Title: ARPC4, Actin-related protein 2/3 complex subunit 4, Sus scrofa

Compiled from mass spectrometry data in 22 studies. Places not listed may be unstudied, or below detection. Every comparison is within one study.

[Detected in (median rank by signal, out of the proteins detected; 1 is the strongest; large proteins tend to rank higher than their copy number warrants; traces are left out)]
- lung  rank 140 of 4600 (1 study)
- jejunum  rank 160 of 3500 (1 study)
- peripheral blood mononuclear cells  rank 160 of 2800 (1 study)
- ileum  rank 180 of 3300 (1 study)
- pituitary gland  rank 270 of 6400 (1 study)
- proximal colon  rank 200 of 3500 (1 study)
- stomach pylorus  rank 210 of 3000 (1 study)
- pancreatic ductal organoids  rank 390 of 8300 (1 study)
- stomach fundus  rank 230 of 2400 (1 study)
- duodenum  rank 310 of 3500 (1 study)
- airway leukocytes  rank 280 of 2400 (1 study)
- liver  rank 450 of 5600 (1 study)
- pancreas  rank 510 of 6900 (1 study)
- lung upper lobe  rank 360 of 2900 (1 study)
- lung lower lobe  rank 380 of 3200 (1 study)
- distal colon  rank 390 of 3200 (1 study)
- cecum  rank 480 of 3500 (1 study)
- artery  rank 380 of 2100 (1 study)
- glomerulus  rank 310 of 1400 (1 study)
- small intestine submucosa  rank 330 of 1300 (1 study)
- blood plasma  rank 310 of 1000 (1 study)
- kidney  rank 580 of 3300 (1 study)
- articular cartilage  rank 250 of 520 (1 study)
- oocytes  rank 500 of 1700 (1 study)
- lung  rank 620 of 2400 (1 study)
- IPEC-J2 cells (Sus scrofa with Salmonella enterica)  rank 600 of 2100 (1 study)
- breast  rank 690 of 2200 (1 study)
- right atrium  rank 1100 of 5200 (1 study)
- left atrium  rank 1200 of 5200 (1 study)
- IPEC-J2 cells  rank 770 of 2000 (1 study)
- vocal fold  rank 730 of 1600 (1 study)
- right ventricle  rank 1400 of 5000 (1 study)
- left ventricle  rank 1500 of 5000 (1 study)
- granulosa cells  rank 1500 of 4300 (1 study)
- endometrium  rank 1700 of 5100 (1 study)

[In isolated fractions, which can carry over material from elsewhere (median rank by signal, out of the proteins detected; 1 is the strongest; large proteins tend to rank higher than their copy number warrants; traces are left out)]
- small intestine, decellularized extracellular matrix  rank 110 of 730 (1 study)
- artery, decellularized extracellular matrix  rank 250 of 2400 (1 study)
- seminal plasma, extracellular vesicles  rank 350 of 1700 (1 study)